# LMO7 – LIM domain 7, Macaca mulatta [F7BN49]

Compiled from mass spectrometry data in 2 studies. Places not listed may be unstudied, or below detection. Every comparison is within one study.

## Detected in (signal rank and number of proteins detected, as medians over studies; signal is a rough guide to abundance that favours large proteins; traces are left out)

- lung	#580 of 6200 (1 study)
- heart	#1100 of 3300 (1 study)
- skeletal muscle	#900 of 2000 (1 study)
- carotid artery	#1400 of 4500 (1 study)
- frontal pole	#1700 of 6000 (1 study)
- supramarginal gyrus	#1900 of 6200 (1 study)
- superior temporal gyrus	#1900 of 6000 (1 study)
- skin of back	#2200 of 5300 (1 study)
- duodenum	#2300 of 5900 (1 study)
- stomach	#3000 of 6600 (1 study)
- pancreas	#2900 of 5300 (1 study)
- kidney	#3100 of 5900 (1 study)
- ileocecum	#3000 of 5300 (1 study)
- aortic arch	#2900 of 4800 (1 study)
- hippocampus	#3200 of 5800 (1 study)
- cecum	#3700 of 6500 (1 study)

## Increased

- gestation day 110 vs day 85 — albumin-depleted amniotic fluid from pregnant rhesus macaques — 1.6-fold (n=7)
- elderly (23-27 years) vs juvenile (3 years) — aortic arch of female rhesus macaques — 2.8-fold (n=4)

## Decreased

- gestation day 135 vs day 110 — albumin-depleted amniotic fluid from pregnant rhesus macaques — 1.6-fold (n=7)